Title: Streptomyces coelicolor dasR (HTH-type transcriptional repressor DasR)

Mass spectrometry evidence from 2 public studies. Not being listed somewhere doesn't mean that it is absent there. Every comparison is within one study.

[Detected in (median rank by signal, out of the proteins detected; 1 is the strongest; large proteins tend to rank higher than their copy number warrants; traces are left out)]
* cultured cells: no. 1000 of 2100 (2 studies, 920 to 1100)

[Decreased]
* Streptomyces coelicolor colonies grown on SFM agar; strain 2H1I vs wild type: 1.9-fold (n=3)
* Streptomyces coelicolor colonies grown on SFM agar; strain 9H1A vs wild type: 3.3-fold (n=3)